Title: Gallus gallus Eukaryotic peptide chain release factor subunit 1 (ETF1) [A0A1L1RX26]

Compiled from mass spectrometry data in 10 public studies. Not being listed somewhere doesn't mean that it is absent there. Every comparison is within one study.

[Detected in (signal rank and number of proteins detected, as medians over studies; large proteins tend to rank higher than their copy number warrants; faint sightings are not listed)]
- chondrogenic micromass culture | #540 of 5900 (1 study)
- DT40 cells | #590 of 5100 (2 studies, 580 to 600)
- bursa of Fabricius (Gallus gallus with Reticuloendotheliosis virus) | #640 of 5600 (1 study)
- brain | #810 of 6300 (1 study)
- midbrain | #800 of 5800 (1 study)
- embryonic fibroblasts | #570 of 2300 (1 study)
- breast muscle | #510 of 1300 (1 study)
- liver | #950 of 3300 (2 studies, 780 to 1100)
- skeletal muscle | #550 of 1000 (1 study)

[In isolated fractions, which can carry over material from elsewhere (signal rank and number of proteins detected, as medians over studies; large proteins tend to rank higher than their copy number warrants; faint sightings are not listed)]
- DT40 cells, chromatin | #1500 of 5700 (1 study)